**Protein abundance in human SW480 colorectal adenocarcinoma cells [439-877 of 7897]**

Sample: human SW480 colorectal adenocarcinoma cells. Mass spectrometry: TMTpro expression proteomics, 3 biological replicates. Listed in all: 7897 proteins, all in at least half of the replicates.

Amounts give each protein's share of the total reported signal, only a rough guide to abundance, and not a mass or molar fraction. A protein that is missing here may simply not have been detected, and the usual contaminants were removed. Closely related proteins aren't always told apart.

439. Tripeptidyl-peptidase 2 (TPP2)  0.049%
440. 26S proteasome non-ATPase regulatory subunit 3 (PSMD3)  0.049%
441. Leucine--tRNA ligase, cytoplasmic (LARS1)  0.049%
442. Nucleolar protein 58 (NOP58)  0.048%
443. ATP-dependent DNA helicase Q1 (RECQL)  0.048%
444. Non-selective voltage-gated ion channel VDAC2 (VDAC2)  0.048%
445. Vigilin (HDLBP)  0.048%
446. Phosphoglycerate mutase 1 (PGAM1)  0.048%
447. 26S proteasome regulatory subunit 4 (PSMC1)  0.048%
448. Exosome RNA helicase MTR4 (MTREX)  0.048%
449. Dolichyl-diphosphooligosaccharide--protein glycosyltransferase subunit 2 (RPN2)  0.048%
450. Kinesin-1 heavy chain (KIF5B)  0.047%
451. Small ribosomal subunit protein eS21 (RPS21)  0.047%
452. Bcl-2-associated transcription factor 1 (BCLAF1)  0.047%
453. Ubiquitin carboxyl-terminal hydrolase 7 (USP7)  0.047%
454. Myb-binding protein 1A (MYBBP1A)  0.047%
455. Condensin complex subunit 1 (NCAPD2)  0.047%
456. Microtubule-actin cross-linking factor 1, isoforms 1/2/3/4/5 (MACF1)  0.047%
457. Glutamine--tRNA ligase (QARS1)  0.047%
458. AP-1 complex subunit beta-1 (AP1B1)  0.047%
459. Hepatoma-derived growth factor (HDGF)  0.047%
460. Structural maintenance of chromosomes protein 4 (SMC4)  0.047%
461. Glucose-6-phosphate 1-dehydrogenase (G6PD)  0.047%
462. Dynamin-2 (DNM2)  0.047%
463. Large ribosomal subunit protein uL23 (RPL23A)  0.047%
464. Radixin (RDX)  0.046%
465. 26S proteasome regulatory subunit 6B (PSMC4)  0.046%
466. Protein DEK (DEK)  0.046%
467. 14-3-3 protein sigma (SFN)  0.046%
468. Myosin-10 (MYH10)  0.046%
469. RNA transcription, translation and transport factor protein (RTRAF)  0.046%
470. Ribonucleoside-diphosphate reductase large subunit (RRM1)  0.046%
471. Calpain-1 catalytic subunit (CAPN1)  0.046%
472. E3 ubiquitin-protein ligase UBR4 (UBR4)  0.046%
473. Histidine--tRNA ligase, cytoplasmic (HARS1)  0.046%
474. Large ribosomal subunit protein eL21 (RPL21)  0.046%
475. U2 small nuclear ribonucleoprotein A' (SNRPA1)  0.046%
476. Proteasome subunit alpha type-3 (PSMA3)  0.046%
477. Actin-related protein 3 (ACTR3)  0.045%
478. Nuclear pore complex protein Nup93 (NUP93)  0.045%
479. Trifunctional enzyme subunit beta, mitochondrial (HADHB)  0.045%
480. Adenosine 5'-monophosphoramidase HINT1 (HINT1)  0.045%
481. Coactosin-like protein (COTL1)  0.045%
482. Plastin-3 (PLS3)  0.045%
483. Prostaglandin E synthase 3 (PTGES3)  0.045%
484. Calpastatin (CAST)  0.045%
485. Coatomer subunit beta (COPB1)  0.045%
486. Adenylosuccinate lyase (ADSL)  0.045%
487. Rho-associated protein kinase 2 (ROCK2)  0.045%
488. Isocitrate dehydrogenase [NADP] cytoplasmic (IDH1)  0.044%
489. Ran GTPase-activating protein 1 (RANGAP1)  0.044%
490. Eukaryotic peptide chain release factor subunit 1 (ETF1)  0.044%
491. DnaJ homolog subfamily C member 7 (DNAJC7)  0.044%
492. Epithelial cell adhesion molecule (EPCAM)  0.044%
493. Large ribosomal subunit protein eL28 (RPL28)  0.044%
494. Large ribosomal subunit protein eL38 (RPL38)  0.044%
495. Putative RNA-binding protein Luc7-like 2 (LUC7L2)  0.044%
496. Non-selective voltage-gated ion channel VDAC3 (VDAC3)  0.044%
497. Proteasomal ubiquitin receptor ADRM1 (ADRM1)  0.044%
498. U1 small nuclear ribonucleoprotein 70 kDa (SNRNP70)  0.043%
499. 5'-3' exoribonuclease 2 (XRN2)  0.043%
500. Eukaryotic translation initiation factor 5 (EIF5)  0.043%
501. Eukaryotic translation initiation factor 3 subunit I (EIF3I)  0.043%
502. THO complex subunit 4 (ALYREF)  0.043%
503. Hsp90 co-chaperone Cdc37 (CDC37)  0.043%
504. Cation-independent mannose-6-phosphate receptor (IGF2R)  0.043%
505. Transcription factor BTF3 (BTF3)  0.043%
506. Double-stranded RNA-specific adenosine deaminase (ADAR)  0.043%
507. Coronin-1C (CORO1C)  0.043%
508. Prothymosin alpha (PTMA)  0.043%
509. Ras GTPase-activating protein-binding protein 1 (G3BP1)  0.043%
510. Small nuclear ribonucleoprotein Sm D3 (SNRPD3)  0.043%
511. Mitochondrial import receptor subunit TOM34 (TOMM34)  0.042%
512. RNA-binding protein 28 (RBM28)  0.042%
513. Septin-2 (SEPTIN2)  0.042%
514. Far upstream element-binding protein 3 (FUBP3)  0.042%
515. Phenylalanine--tRNA ligase beta subunit (FARSB)  0.042%
516. High mobility group protein B2 (HMGB2)  0.042%
517. Large ribosomal subunit protein eL30 (RPL30)  0.042%
518. Heterogeneous nuclear ribonucleoprotein U-like protein 1 (HNRNPUL1)  0.042%
519. Cytosol aminopeptidase (LAP3)  0.042%
520. Mitochondrial proton/calcium exchanger protein (LETM1)  0.041%
521. Creatine kinase U-type, mitochondrial (CKMT1A)  0.041%
522. Non-histone chromosomal protein HMG-17 (HMGN2)  0.041%
523. Argininosuccinate synthase (ASS1)  0.041%
524. Peptidyl-prolyl cis-trans isomerase D (PPID)  0.041%
525. Platelet-activating factor acetylhydrolase IB subunit beta (PAFAH1B1)  0.041%
526. Coatomer subunit gamma-1 (COPG1)  0.041%
527. Annexin A11 (ANXA11)  0.041%
528. 3-hydroxyacyl-CoA dehydrogenase type-2 (HSD17B10)  0.041%
529. Nucleolar transcription factor 1 (UBTF)  0.041%
530. Peroxiredoxin-6 (PRDX6)  0.041%
531. 2-oxoglutarate dehydrogenase complex component E1 (OGDH)  0.041%
532. Protein phosphatase methylesterase 1 (PPME1)  0.041%
533. Double-stranded RNA-binding protein Staufen homolog 1 (STAU1)  0.041%
534. Tryptophan--tRNA ligase, cytoplasmic (WARS1)  0.04%
535. Testin (TES)  0.04%
536. Electron transfer flavoprotein subunit alpha, mitochondrial (ETFA)  0.04%
537. Cathepsin D (CTSD)  0.04%
538. Glutamate dehydrogenase 1, mitochondrial (GLUD1)  0.04%
539. Adenosine kinase (ADK)  0.04%
540. Apoptosis-inducing factor 1, mitochondrial (AIFM1)  0.04%
541. Phosphatidylethanolamine-binding protein 1 (PEBP1)  0.04%
542. Histone H2B type 3-B (H2BC26)  0.04%
543. Aconitate hydratase, mitochondrial (ACO2)  0.04%
544. Nestin (NES)  0.04%
545. Isoleucine--tRNA ligase, mitochondrial (IARS2)  0.04%
546. Actin-related protein 2 (ACTR2)  0.04%
547. DnaJ homolog subfamily B member 1 (DNAJB1)  0.04%
548. Large ribosomal subunit protein uL16 (RPL10)  0.04%
549. Protein SGT1 homolog (SUGT1)  0.04%
550. Scaffold attachment factor B1 (SAFB)  0.04%
551. Fatty acid-binding protein 5 (FABP5)  0.04%
552. Xaa-Pro dipeptidase (PEPD)  0.04%
553. Glycerol-3-phosphate dehydrogenase, mitochondrial (GPD2)  0.04%
554. Large ribosomal subunit protein eL31 (RPL31)  0.04%
555. NHP2-like protein 1 (SNU13)  0.04%
556. 26S proteasome regulatory subunit 8 (PSMC5)  0.04%
557. Ras-related protein Rab-11B (RAB11B)  0.039%
558. Dynactin subunit 1 (DCTN1)  0.039%
559. Transforming protein RhoA (RHOA)  0.039%
560. Eukaryotic translation initiation factor 3 subunit M (EIF3M)  0.039%
561. Annexin A4 (ANXA4)  0.039%
562. Protein RRP5 homolog (PDCD11)  0.039%
563. Thymocyte nuclear protein 1 (THYN1)  0.039%
564. Probable ATP-dependent RNA helicase DDX6 (DDX6)  0.039%
565. ATP-dependent RNA helicase DDX39A (DDX39A)  0.039%
566. Hexokinase-1 (HK1)  0.039%
567. Serine/threonine-protein phosphatase 5 (PPP5C)  0.039%
568. Ras-related protein Rab-6A (RAB6A)  0.039%
569. Serine/threonine-protein phosphatase 2A catalytic subunit beta isoform (PPP2CB)  0.039%
570. Eukaryotic translation initiation factor 2A (EIF2A)  0.039%
571. Electrogenic aspartate/glutamate antiporter SLC25A13, mitochondrial (SLC25A13)  0.039%
572. Dipeptidyl peptidase 3 (DPP3)  0.039%
573. DnaJ homolog subfamily A member 1 (DNAJA1)  0.038%
574. Lon protease homolog, mitochondrial (LONP1)  0.038%
575. Small ribosomal subunit protein uS2 (RPSA)  0.038%
576. Thyroid hormone receptor-associated protein 3 (THRAP3)  0.038%
577. Fascin (FSCN1)  0.038%
578. Splicing factor U2AF 65 kDa subunit (U2AF2)  0.038%
579. Lamina-associated polypeptide 2, isoform alpha (TMPO)  0.038%
580. Protein PRRC2C (PRRC2C)  0.038%
581. Splicing factor 3A subunit 1 (SF3A1)  0.038%
582. LIM domain only protein 7 (LMO7)  0.038%
583. 3-ketoacyl-CoA thiolase, mitochondrial (ACAA2)  0.038%
584. ATP synthase F(1) complex subunit gamma, mitochondrial (ATP5F1C)  0.038%
585. Small ribosomal subunit protein eS26 (RPS26)  0.037%
586. Calponin-2 (CNN2)  0.037%
587. Tight junction protein 2 (TJP2)  0.037%
588. Apoptotic chromatin condensation inducer in the nucleus (ACIN1)  0.037%
589. Signal recognition particle subunit SRP72 (SRP72)  0.037%
590. Calmodulin-3 (CALM3)  0.037%
591. Ornithine aminotransferase, mitochondrial (OAT)  0.037%
592. Gem-associated protein 5 (GEMIN5)  0.037%
593. Alcohol dehydrogenase class-3 (ADH5)  0.037%
594. Citrate synthase, mitochondrial (CS)  0.037%
595. ATP-dependent RNA helicase DDX19A (DDX19A)  0.037%
596. Myoferlin (MYOF)  0.037%
597. Histone-binding protein RBBP7 (RBBP7)  0.037%
598. Integrin beta-4 (ITGB4)  0.037%
599. Neutral amino acid transporter B(0) (SLC1A5)  0.037%
600. Vacuolar protein sorting-associated protein 35 (VPS35)  0.037%
601. Zinc finger RNA-binding protein (ZFR)  0.037%
602. Heat shock 70 kDa protein 4L (HSPA4L)  0.036%
603. Solute carrier family 2, facilitated glucose transporter member 3 (SLC2A3)  0.036%
604. Eukaryotic translation initiation factor 1A, X-chromosomal (EIF1AX)  0.036%
605. Proteasome subunit alpha type-2 (PSMA2)  0.036%
606. Splicing factor U2AF 35 kDa subunit (U2AF1)  0.036%
607. Pinin (PNN)  0.036%
608. Enhancer of rudimentary homolog (ERH)  0.036%
609. Liprin-beta-1 (PPFIBP1)  0.036%
610. Src substrate cortactin (CTTN)  0.036%
611. Transcription elongation regulator 1 (TCERG1)  0.036%
612. Mitochondrial inner membrane m-AAA protease component AFG3L2 (AFG3L2)  0.036%
613. Large ribosomal subunit protein eL36 (RPL36)  0.036%
614. Cytochrome b-c1 complex subunit 2, mitochondrial (UQCRC2)  0.035%
615. Serine--tRNA ligase, cytoplasmic (SARS1)  0.035%
616. Receptor expression-enhancing protein 5 (REEP5)  0.035%
617. Signal recognition particle subunit SRP54 (SRP54)  0.035%
618. Actin-related protein 2/3 complex subunit 1B (ARPC1B)  0.035%
619. 26S proteasome non-ATPase regulatory subunit 13 (PSMD13)  0.035%
620. Cell division cycle 5-like protein (CDC5L)  0.035%
621. Aminoacyl tRNA synthase complex-interacting multifunctional protein 2 (AIMP2)  0.035%
622. Tubulin beta-3 chain (TUBB3)  0.035%
623. Cellular retinoic acid-binding protein 2 (CRABP2)  0.035%
624. TAR DNA-binding protein 43 (TARDBP)  0.035%
625. PDZ and LIM domain protein 5 (PDLIM5)  0.035%
626. ATP synthase peripheral stalk subunit d, mitochondrial (ATP5PD)  0.035%
627. Ataxin-2-like protein (ATXN2L)  0.035%
628. DnaJ homolog subfamily A member 2 (DNAJA2)  0.035%
629. Tubulin-specific chaperone A (TBCA)  0.035%
630. Basigin (BSG)  0.035%
631. Heterogeneous nuclear ribonucleoprotein F (HNRNPF)  0.035%
632. Glutamine--fructose-6-phosphate aminotransferase [isomerizing] 1 (GFPT1)  0.035%
633. PHD finger protein 6 (PHF6)  0.034%
634. N-acylneuraminate cytidylyltransferase (CMAS)  0.034%
635. Pre-mRNA-processing factor 19 (PRPF19)  0.034%
636. Nicotinamide phosphoribosyltransferase (NAMPT)  0.034%
637. rRNA 2'-O-methyltransferase fibrillarin (FBL)  0.034%
638. Protein arginine N-methyltransferase 5 (PRMT5)  0.034%
639. RNA-binding protein FXR1 (FXR1)  0.034%
640. Septin-7 (SEPTIN7)  0.034%
641. Tumor protein D54 (TPD52L2)  0.034%
642. UDP-glucose 6-dehydrogenase (UGDH)  0.034%
643. ATP-dependent 6-phosphofructokinase, platelet type (PFKP)  0.034%
644. Ras-related protein Rab-10 (RAB10)  0.034%
645. COP9 signalosome complex subunit 1 (GPS1)  0.034%
646. Gamma-glutamylcyclotransferase (GGCT)  0.034%
647. Chromosome-associated kinesin KIF4A (KIF4A)  0.034%
648. Charged multivesicular body protein 4b (CHMP4B)  0.034%
649. Acetyl-CoA acetyltransferase, cytosolic (ACAT2)  0.034%
650. V-type proton ATPase catalytic subunit A (ATP6V1A)  0.033%
651. Insulin-degrading enzyme (IDE)  0.033%
652. Pescadillo homolog (PES1)  0.033%
653. Cullin-1 (CUL1)  0.033%
654. CUGBP Elav-like family member 1 (CELF1)  0.033%
655. Tubulin alpha-4A chain (TUBA4A)  0.033%
656. Proteasome subunit alpha type-5 (PSMA5)  0.033%
657. DNA repair nuclease/redox regulator APEX1 (APEX1)  0.033%
658. Plastin-2 (LCP1)  0.033%
659. NAD(P) transhydrogenase, mitochondrial (NNT)  0.033%
660. Protein SON (SON)  0.033%
661. RRP12-like protein (RRP12)  0.033%
662. Activity-dependent neuroprotector homeobox protein (ADNP)  0.033%
663. Proteasome subunit beta type-2 (PSMB2)  0.033%
664. Heat shock protein beta-1 (HSPB1)  0.033%
665. Sister chromatid cohesion protein PDS5 homolog A (PDS5A)  0.033%
666. Tetratricopeptide repeat protein 1 (TTC1)  0.033%
667. FAST kinase domain-containing protein 4 (TBRG4)  0.032%
668. General vesicular transport factor p115 (USO1)  0.032%
669. Extended synaptotagmin-1 (ESYT1)  0.032%
670. DNA repair protein RAD50 (RAD50)  0.032%
671. Ubiquitin-associated protein 2-like (UBAP2L)  0.032%
672. Isocitrate dehydrogenase [NAD] subunit alpha, mitochondrial (IDH3A)  0.032%
673. 26S proteasome non-ATPase regulatory subunit 12 (PSMD12)  0.032%
674. Peptidyl-prolyl cis-trans isomerase F, mitochondrial (PPIF)  0.032%
675. DNA-directed RNA polymerase II subunit RPB1 (POLR2A)  0.032%
676. Electron transfer flavoprotein subunit beta (ETFB)  0.032%
677. Glutathione S-transferase omega-1 (GSTO1)  0.032%
678. Tight junction protein 1 (TJP1)  0.032%
679. Dihydropyrimidinase-related protein 3 (DPYSL3)  0.032%
680. Probable ATP-dependent RNA helicase DDX27 (DDX27)  0.032%
681. SNW domain-containing protein 1 (SNW1)  0.032%
682. Peroxisomal multifunctional enzyme type 2 (HSD17B4)  0.032%
683. Hexokinase-2 (HK2)  0.032%
684. mRNA export factor RAE1 (RAE1)  0.032%
685. Ubiquitin-like protein NEDD8 (NEDD8)  0.032%
686. Thioredoxin reductase 1, cytoplasmic (TXNRD1)  0.032%
687. Cullin-4B (CUL4B)  0.032%
688. Multifunctional procollagen lysine hydroxylase and glycosyltransferase LH3 (PLOD3)  0.032%
689. Zinc finger protein 638 (ZNF638)  0.032%
690. Nuclear pore complex protein Nup98-Nup96 (NUP98)  0.031%
691. Oxysterol-binding protein 1 (OSBP)  0.031%
692. Probable ATP-dependent RNA helicase DDX23 (DDX23)  0.031%
693. DNA topoisomerase 2-beta (TOP2B)  0.031%
694. Large ribosomal subunit protein uL29 (RPL35)  0.031%
695. RNA-binding protein EWS (EWSR1)  0.031%
696. Thioredoxin-like protein 1 (TXNL1)  0.031%
697. Eukaryotic translation initiation factor 3 subunit D (EIF3D)  0.031%
698. Transcription elongation factor SPT5 (SUPT5H)  0.031%
699. Beta-catenin-like protein 1 (CTNNBL1)  0.031%
700. Acylamino-acid-releasing enzyme (APEH)  0.031%
701. Cell growth-regulating nucleolar protein (LYAR)  0.031%
702. Oxidation resistance protein 1 (OXR1)  0.031%
703. Glutathione reductase, mitochondrial (GSR)  0.031%
704. Ras-related protein Rab-7a (RAB7A)  0.031%
705. Programmed cell death protein 5 (PDCD5)  0.031%
706. Replication protein A 32 kDa subunit (RPA2)  0.031%
707. Importin subunit alpha-1 (KPNA2)  0.031%
708. Small ribosomal subunit protein uS19 (RPS15)  0.031%
709. Vesicle-associated membrane protein-associated protein B/C (VAPB)  0.031%
710. ADP-ribosylation factor 1 (ARF1)  0.031%
711. Thioredoxin-dependent peroxide reductase, mitochondrial (PRDX3)  0.03%
712. Small nuclear ribonucleoprotein-associated proteins B and B' (SNRPB)  0.03%
713. Sideroflexin-1 (SFXN1)  0.03%
714. SRA stem-loop-interacting RNA-binding protein, mitochondrial (SLIRP)  0.03%
715. RuvB-like 1 (RUVBL1)  0.03%
716. Casein kinase II subunit alpha (CSNK2A1)  0.03%
717. Dynactin subunit 2 (DCTN2)  0.03%
718. CTP synthase 1 (CTPS1)  0.03%
719. Drebrin (DBN1)  0.03%
720. DNA-directed RNA polymerase II subunit RPB2 (POLR2B)  0.03%
721. Ribose-phosphate pyrophosphokinase 1 (PRPS1)  0.03%
722. Poly(U)-binding-splicing factor PUF60 (PUF60)  0.03%
723. Medium-chain specific acyl-CoA dehydrogenase, mitochondrial (ACADM)  0.03%
724. Glycogen phosphorylase, liver form (PYGL)  0.03%
725. NEDD8-conjugating enzyme Ubc12 (UBE2M)  0.03%
726. Retinaldehyde dehydrogenase 3 (ALDH1A3)  0.03%
727. Calpain small subunit 1 (CAPNS1)  0.03%
728. H/ACA ribonucleoprotein complex subunit DKC1 (DKC1)  0.03%
729. Ribosome maturation protein SBDS (SBDS)  0.03%
730. Perilipin-3 (PLIN3)  0.029%
731. Endoplasmic reticulum resident protein 44 (ERP44)  0.029%
732. Large ribosomal subunit protein eL29 (RPL29)  0.029%
733. Alpha-centractin (ACTR1A)  0.029%
734. 26S proteasome non-ATPase regulatory subunit 4 (PSMD4)  0.029%
735. Glyoxalase domain-containing protein 4 (GLOD4)  0.029%
736. ADP/ATP translocase 3 (SLC25A6)  0.029%
737. Dual specificity mitogen-activated protein kinase kinase 1 (MAP2K1)  0.029%
738. Mesencephalic astrocyte-derived neurotrophic factor (MANF)  0.029%
739. Mitotic checkpoint protein BUB3 (BUB3)  0.029%
740. Farnesyl pyrophosphate synthase (FDPS)  0.029%
741. Large ribosomal subunit protein eL43 (RPL37A)  0.029%
742. Nuclear pore complex protein Nup205 (NUP205)  0.029%
743. Actin-related protein 2/3 complex subunit 2 (ARPC2)  0.029%
744. Very long-chain specific acyl-CoA dehydrogenase, mitochondrial (ACADVL)  0.029%
745. CCHC-type zinc finger nucleic acid binding protein (CNBP)  0.029%
746. Zinc finger CCCH domain-containing protein 15 (ZC3H15)  0.029%
747. Enoyl-CoA hydratase, mitochondrial (ECHS1)  0.029%
748. Cell division control protein 42 homolog (CDC42)  0.029%
749. Dynamin-like GTPase OPA1, mitochondrial (OPA1)  0.029%
750. tRNA (adenine(58)-N(1))-methyltransferase non-catalytic subunit TRM6 (TRMT6)  0.029%
751. Core histone macro-H2A.2 (MACROH2A2)  0.029%
752. TATA-binding protein-associated factor 2N (TAF15)  0.029%
753. Calpain-2 catalytic subunit (CAPN2)  0.029%
754. Serine/arginine-rich splicing factor 1 (SRSF1)  0.028%
755. SUMO-conjugating enzyme UBC9 (UBE2I)  0.028%
756. Guanine nucleotide-binding protein-like 3 (GNL3)  0.028%
757. F-actin-capping protein subunit alpha-2 (CAPZA2)  0.028%
758. Clustered mitochondria protein homolog (CLUH)  0.028%
759. Valine--tRNA ligase (VARS1)  0.028%
760. Adenylosuccinate synthetase isozyme 2 (ADSS2)  0.028%
761. Unconventional myosin-Ic (MYO1C)  0.028%
762. Hydroxyacyl-coenzyme A dehydrogenase, mitochondrial (HADH)  0.028%
763. Polyribonucleotide nucleotidyltransferase 1, mitochondrial (PNPT1)  0.028%
764. Small ribosomal subunit protein eS27 (RPS27)  0.028%
765. Galectin-3 (LGALS3)  0.028%
766. Zinc finger protein 106 (ZNF106)  0.028%
767. Exportin-5 (XPO5)  0.028%
768. Heat shock 70 kDa protein 12A (HSPA12A)  0.028%
769. Centromere protein F (CENPF)  0.028%
770. 4-trimethylaminobutyraldehyde dehydrogenase (ALDH9A1)  0.028%
771. Unconventional myosin-Ib (MYO1B)  0.028%
772. N(G),N(G)-dimethylarginine dimethylaminohydrolase 1 (DDAH1)  0.028%
773. Protein SEC13 homolog (SEC13)  0.028%
774. High mobility group protein HMG-I/HMG-Y (HMGA1)  0.028%
775. 26S proteasome non-ATPase regulatory subunit 8 (PSMD8)  0.028%
776. Serine/arginine-rich splicing factor 2 (SRSF2)  0.028%
777. Protein Niban 2 (NIBAN2)  0.028%
778. Ubiquitin-conjugating enzyme E2 variant 2 (UBE2V2)  0.028%
779. SAP domain-containing ribonucleoprotein (SARNP)  0.028%
780. GrpE protein homolog 1, mitochondrial (GRPEL1)  0.028%
781. NADPH--cytochrome P450 reductase (POR)  0.028%
782. Spermine synthase (SMS)  0.027%
783. Vesicle-fusing ATPase (NSF)  0.027%
784. Activated RNA polymerase II transcriptional coactivator p15 (SUB1)  0.027%
785. Pre-mRNA-processing factor 40 homolog A (PRPF40A)  0.027%
786. Nucleolysin TIAR (TIAL1)  0.027%
787. Dihydrolipoyllysine-residue succinyltransferase component of 2-oxoglutarate dehydrogenase complex, mitochondrial (DLST)  0.027%
788. Leucine-rich repeat-containing protein 47 (LRRC47)  0.027%
789. N-alpha-acetyltransferase 50 (NAA50)  0.027%
790. Eukaryotic translation initiation factor 3 subunit F (EIF3F)  0.027%
791. SWI/SNF-related matrix-associated actin-dependent regulator of chromatin subfamily A member 4 (SMARCA4)  0.027%
792. DNA ligase 1 (LIG1)  0.027%
793. Zinc finger CCCH-type antiviral protein 1 (ZC3HAV1)  0.027%
794. La-related protein 1 (LARP1)  0.027%
795. Nucleosome assembly protein 1-like 4 (NAP1L4)  0.027%
796. Macrophage migration inhibitory factor (MIF)  0.027%
797. Splicing factor 1 (SF1)  0.027%
798. Histone deacetylase complex subunit SAP18 (SAP18)  0.027%
799. Proteasome activator complex subunit 2 (PSME2)  0.027%
800. Transformer-2 protein homolog beta (TRA2B)  0.027%
801. Methionine adenosyltransferase 2 subunit beta (MAT2B)  0.027%
802. Hypoxanthine-guanine phosphoribosyltransferase (HPRT1)  0.027%
803. Dolichyl-diphosphooligosaccharide--protein glycosyltransferase 48 kDa subunit (DDOST)  0.027%
804. Ubiquitin-conjugating enzyme E2 N (UBE2N)  0.027%
805. U1 small nuclear ribonucleoprotein A (SNRPA)  0.027%
806. Protein SET (SET)  0.027%
807. Lactoylglutathione lyase (GLO1)  0.027%
808. Methylcrotonoyl-CoA carboxylase beta chain, mitochondrial (MCCC2)  0.027%
809. Actin-like protein 6A (ACTL6A)  0.027%
810. 17S U2 SnRNP complex component HTATSF1 (HTATSF1)  0.027%
811. Gamma-glutamyl hydrolase (GGH)  0.027%
812. Chromobox protein homolog 5 (CBX5)  0.027%
813. Integrin alpha-6 (ITGA6)  0.027%
814. Large ribosomal subunit protein eL18 (RPL18)  0.026%
815. Low molecular weight phosphotyrosine protein phosphatase (ACP1)  0.026%
816. Enhancer of mRNA-decapping protein 4 (EDC4)  0.026%
817. Solute carrier family 2, facilitated glucose transporter member 1 (SLC2A1)  0.026%
818. Alpha-soluble NSF attachment protein (NAPA)  0.026%
819. Delta(3,5)-Delta(2,4)-dienoyl-CoA isomerase, mitochondrial (ECH1)  0.026%
820. Pterin-4-alpha-carbinolamine dehydratase (PCBD1)  0.026%
821. UTP--glucose-1-phosphate uridylyltransferase (UGP2)  0.026%
822. ATP-binding cassette sub-family F member 1 (ABCF1)  0.026%
823. Serine/threonine-protein kinase PAK 2 (PAK2)  0.026%
824. Protein mago nashi homolog (MAGOH)  0.026%
825. YLP motif-containing protein 1 (YLPM1)  0.026%
826. ATPase inhibitor, mitochondrial (ATP5IF1)  0.026%
827. Actin-related protein 2/3 complex subunit 4 (ARPC4)  0.026%
828. Cysteine--tRNA ligase, cytoplasmic (CARS1)  0.026%
829. Mitochondrial import receptor subunit TOM70 (TOMM70)  0.026%
830. Transcription elongation factor A protein 1 (TCEA1)  0.026%
831. Probable ATP-dependent RNA helicase DDX17 (DDX17)  0.026%
832. Proteasome subunit alpha type-6 (PSMA6)  0.026%
833. Vasodilator-stimulated phosphoprotein (VASP)  0.026%
834. Sterol carrier protein 2 (SCP2)  0.026%
835. Acetyl-CoA carboxylase 1 (ACACA)  0.026%
836. Interferon-induced, double-stranded RNA-activated protein kinase (EIF2AK2)  0.026%
837. cAMP-dependent protein kinase type II-alpha regulatory subunit (PRKAR2A)  0.026%
838. Alpha-taxilin (TXLNA)  0.026%
839. Eukaryotic translation initiation factor 3 subunit H (EIF3H)  0.025%
840. Cytochrome c oxidase subunit 4 isoform 1, mitochondrial (COX4I1)  0.025%
841. Death-inducer obliterator 1 (DIDO1)  0.025%
842. SEC23-interacting protein (SEC23IP)  0.025%
843. Pre-rRNA-processing protein TSR1 homolog (TSR1)  0.025%
844. Long-chain-fatty-acid--CoA ligase 4 (ACSL4)  0.025%
845. Isovaleryl-CoA dehydrogenase, mitochondrial (IVD)  0.025%
846. RNA-binding protein 25 (RBM25)  0.025%
847. Calumenin (CALU)  0.025%
848. Stomatin-like protein 2, mitochondrial (STOML2)  0.025%
849. Proteasome adapter and scaffold protein ECM29 (ECPAS)  0.025%
850. Serine/threonine-protein phosphatase PP1-gamma catalytic subunit (PPP1CC)  0.025%
851. BAG family molecular chaperone regulator 2 (BAG2)  0.025%
852. WD repeat-containing protein 43 (WDR43)  0.025%
853. Protein S100-A10 (S100A10)  0.025%
854. ATP-dependent RNA helicase DDX42 (DDX42)  0.025%
855. Protein ERGIC-53 (LMAN1)  0.025%
856. Peptidyl-prolyl cis-trans isomerase NIMA-interacting 1 (PIN1)  0.025%
857. Leukocyte elastase inhibitor (SERPINB1)  0.025%
858. Small ubiquitin-related modifier 1 (SUMO1)  0.025%
859. Alkyldihydroxyacetonephosphate synthase, peroxisomal (AGPS)  0.025%
860. Prenylcysteine oxidase 1 (PCYOX1)  0.025%
861. Actin-related protein 2/3 complex subunit 3 (ARPC3)  0.025%
862. Sorbitol dehydrogenase (SORD)  0.025%
863. Ran-specific GTPase-activating protein (RANBP1)  0.025%
864. D-3-phosphoglycerate dehydrogenase (PHGDH)  0.025%
865. THO complex subunit 2 (THOC2)  0.025%
866. WW domain-binding protein 11 (WBP11)  0.025%
867. Nck-associated protein 1 (NCKAP1)  0.025%
868. Echinoderm microtubule-associated protein-like 4 (EML4)  0.025%
869. Ubiquitin carboxyl-terminal hydrolase 9X (USP9X)  0.025%
870. Cytochrome c (CYCS)  0.025%
871. Ephrin type-A receptor 2 (EPHA2)  0.025%
872. Scaffold protein ILK (ILK)  0.025%
873. AP-2 complex subunit alpha-1 (AP2A1)  0.024%
874. Importin subunit alpha-3 (KPNA4)  0.024%
875. Gamma-soluble NSF attachment protein (NAPG)  0.024%
876. Lymphokine-activated killer T-cell-originated protein kinase (PBK)  0.024%
877. RNA-binding protein 4 (RBM4)  0.024%